**Bos taurus Glia maturation factor beta (GMFB)**

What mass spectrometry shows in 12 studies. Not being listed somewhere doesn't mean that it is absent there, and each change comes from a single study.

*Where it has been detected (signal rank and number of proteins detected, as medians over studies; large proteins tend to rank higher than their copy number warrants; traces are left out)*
* testis [rank 620 of 4400 (1 study)]
* myoblasts [rank 720 of 4800 (1 study)]
* vitreous humor [rank 430 of 1200 (1 study)]
* cerebral cortex [rank 510 of 1200 (1 study)]
* arcuate nucleus [rank 1700 of 4300 (1 study)]
* MDBK cells [rank 1400 of 3100 (1 study)]
* MDBK cells (Bos taurus with Caprine alphaherpesvirus 1) [rank 1500 of 3100 (1 study)]
* anterior pituitary [rank 1600 of 3800 (1 study)]
* submandibular gland [rank 1500 of 3100 (1 study)]
* kidney [rank 2000 of 5200 (1 study)]
* cumulus cells [rank 1400 of 2100 (1 study)]
* rumen epithelium [rank 1800 of 3000 (1 study)]

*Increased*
* estrous cycle day 8-12 vs day 5-7, in corpus luteum of German Fleckvieh dairy cows: 1.9-fold (n=8)